**np20 – Transcriptional regulator np20, Pseudomonas aeruginosa [Q9HT74]**

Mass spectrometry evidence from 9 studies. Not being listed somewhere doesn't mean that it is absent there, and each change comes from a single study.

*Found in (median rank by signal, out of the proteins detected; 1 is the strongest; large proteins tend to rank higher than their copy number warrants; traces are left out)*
• cultured cells  no. 1600 of 3800 (7 studies, 950 to 2400)
• cultured cells (Pseudomonas aeruginosa with Pseudomonas phage WCHPA-P1)  no. 1900 of 3400 (1 study)

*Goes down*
• Pseudomonas aeruginosa cultured in LB medium to early stationary phase; oxaborole-resistant mutant 5 vs wild type: 1.8× (n=4)
• Pseudomonas aeruginosa cultured in LB medium to early stationary phase; oxaborole-resistant mutant 7 vs wild type: 1.6× (n=4)
• Pseudomonas aeruginosa cultured in LB medium to early stationary phase; oxaborole-resistant mutant 11 vs wild type: 1.5× (n=4)
• Pseudomonas aeruginosa UCBPP-PA14 cells in MOPS minimal medium; nutrient-replete growth vs 48 h nitrogen starvation: 1.7× (n=4)

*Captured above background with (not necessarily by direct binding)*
• probe-labelled, biotin-enriched proteins from Pseudomonas aeruginosa PAO1 cells; heme probe IW02 vs DMSO: 2.2× (n=4)